Mus musculus Ugt2b1 (UDP-glucuronosyltransferase)

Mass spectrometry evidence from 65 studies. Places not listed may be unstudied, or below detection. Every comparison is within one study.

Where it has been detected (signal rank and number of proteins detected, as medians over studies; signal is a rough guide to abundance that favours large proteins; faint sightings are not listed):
hepatocytes; rank 86 of 6600 (3 studies, 67 to 250)
liver; rank 240 of 4600 (50 studies, middle half 140 to 360)
IMG microglial cells; rank 450 of 8100 (1 study)
liver sinusoidal endothelial cells; rank 1100 of 6500 (1 study)
intestine; rank 1500 of 7800 (2 studies, 1100 to 2000)
stomach; rank 2000 of 8000 (2 studies, 1900 to 2100)
pancreatic cancer cells; rank 2300 of 7100 (1 study)
spleen; rank 3800 of 8500 (2 studies, 3300 to 4200)
large intestine; rank 3500 of 7300 (1 study)
hypothalamus; rank 3300 of 6300 (1 study)
forearm bone; rank 4300 of 6400 (1 study)
pelvis; rank 4200 of 6100 (1 study)

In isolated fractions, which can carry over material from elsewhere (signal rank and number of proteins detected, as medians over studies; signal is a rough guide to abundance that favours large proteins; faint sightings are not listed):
liver, nuclear extract; rank 47 of 6500 (1 study)
kidney, nuclear extract; rank 220 of 7200 (1 study)
liver, mitochondria; rank 160 of 1500 (4 studies, 120 to 220)
primary hepatocytes, insoluble fraction; rank 270 of 2200 (1 study)
liver, post-nuclear supernatant; rank 510 of 3800 (1 study)
liver, nucleus; rank 460 of 2800 (1 study)
lung, nuclear extract; rank 1600 of 7400 (1 study)

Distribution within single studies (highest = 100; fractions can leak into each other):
liver 100, brain 3, kidney 2
liver 100, kidney 12, brain 7
liver 100, large intestine 3, kidney 2

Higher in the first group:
kidney of C57BL/6J mice | 4 weeks vs 1 week of age | 3.3x (n=10)
mitochondria-enriched fractions from liver of adult female Skh-1 hairless mice | Keap1 knockdown vs wild type | 2.4x (n=3)
liver of C57BL/6J mice | 4 weeks vs 1 week of age | 2.3x (n=10)
spleen of C57BL/6J mice | 4 weeks vs 1 week of age | 1.7x (n=10)

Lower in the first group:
mouse embryonic fibroblasts and early iPSC colonies during reprogramming with Yamanaka factors | CYLD-deficient vs wild-type, day 3 of reprogramming | 3.5x (n=3)
liver tissue of adult male C57BL/6N mice on a high-fat diet vs liver tissue of adult male C57BL/6N mice on a chow diet | high-fat diet vs chow diet, both vehicle-treated | 1.7x (n=3)
livers of adult female mice after 24 h fasting | hepatocyte Tsc1 knockout vs wild type | 1.5x (n=4)
livers of adult female mice after 24 h fasting | hepatocyte Tsc1 knockout with RagA GTP vs wild type | 4.2x (n=4)
peptidisc membrane protein library from liver of mice | high-fat diet with ethanol in drinking water vs untreated | 2.7x (n=3)
liver of Ldlr-deficient mice | high-fat diet vs regular chow diet, 3 months | 1.7x (n=6)
liver of Ldlr-deficient mice | high-fat diet vs regular chow diet, 6 months | 1.6x (n=6)
liver of mice | old (19-21 months) vs young adult (3-4 months) | 1.7x (n=5)

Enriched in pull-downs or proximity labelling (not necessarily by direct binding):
pull-downs with avidin beads from mouse liver lysate | RACK2 pull-down vs beads without RACK2 | 3.9x (n=2)

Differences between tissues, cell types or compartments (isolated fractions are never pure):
Mus musculus ribosomes | kidney vs liver | quantified only in Liver (n=4)
Mus musculus | kidney vs brain | 1.9x lower (n=2)
Mus musculus | kidney vs brain | 1.7x higher (n=2)
Mus musculus nuclear extract | kidney vs liver, ZT4 | 3.1x lower (n=3)
Mus musculus nuclear extract | kidney vs liver, ZT7 | 8.1x lower (n=3)
Mus musculus nuclear extract | kidney vs liver, ZT10 | 3.1x lower (n=3)
hepatocytes sorted by CD73 and E-cadherin from mouse liver | lobule layer 8 vs lobule layer 1 | 2.4x lower (n=5)
Mus musculus | liver vs brain | 29x higher (n=2)
Mus musculus | liver vs brain | 15x higher (n=2)
Mus musculus membranes | lung vs liver | quantified only in Liver untreated (n=3)
Mus musculus nuclear extract | lung vs liver, ZT7 | 43x lower (n=3)
Mus musculus nuclear extract | lung vs liver, ZT10 | 49x lower (n=3)